rpt-6 26S proteasome regulatory subunit 8 in Caenorhabditis elegans [Q9XTT9]

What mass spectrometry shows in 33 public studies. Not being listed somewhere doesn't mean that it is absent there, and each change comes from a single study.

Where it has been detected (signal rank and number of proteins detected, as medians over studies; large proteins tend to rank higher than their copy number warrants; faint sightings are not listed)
gonad — rank 170 of 2500 (1 study)
whole body — rank 410 of 4700 (9 studies, middle half 200 to 730)
L4 larva — rank 410 of 3800 (2 studies, 380 to 430)
whole animal — rank 470 of 4700 (4 studies, 300 to 600)
whole organism — rank 530 of 4100 (6 studies, 350 to 730)
young adult — rank 640 of 4900 (3 studies, 500 to 1200)
larva — rank 550 of 3300 (1 study)
intestine — rank 480 of 2100 (1 study)
adult worm — rank 500 of 2100 (1 study)
dauer larva — rank 630 of 3100 (1 study)
gravid adult — rank 700 of 3400 (1 study)
germline — rank 320 of 720 (1 study)
whole worm — rank 470 of 1400 (1 study)
embryo — rank 590 of 1900 (1 study)

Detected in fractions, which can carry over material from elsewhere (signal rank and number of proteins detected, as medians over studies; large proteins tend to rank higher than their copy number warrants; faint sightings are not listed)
whole animal, insoluble fraction — rank 390 of 3900 (1 study)
whole-animal lysate, insoluble fraction — rank 350 of 2700 (1 study)
L4 larva, mitochondria — rank 520 of 5900 (1 study)
whole-animal lysate, soluble fraction — rank 680 of 4000 (1 study)
whole animal, polysomes — rank 630 of 2900 (1 study)

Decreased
added Sip1 vs no added chaperone — soluble fraction of lysate from non-synchronized hsp-17 deletion Caenorhabditis elegans heated at 37 °C — 1.6-fold (n=4)

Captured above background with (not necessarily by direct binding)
anti-Lys48-linked polyubiquitin IP vs anti-FLAG control IP — immunoprecipitates from wild-type Caenorhabditis elegans at day 5 of adulthood — 5-fold (n=3)
TurboID::NPP-14 pull-down vs TurboID::PIE-1 3'UTR control — TurboID proximity-labelling pull-downs from adult Caenorhabditis elegans — 3.7-fold (n=3)

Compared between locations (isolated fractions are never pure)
gonad vs intestine, single-worm tissue — Caenorhabditis elegans — 3.3-fold higher (n=6)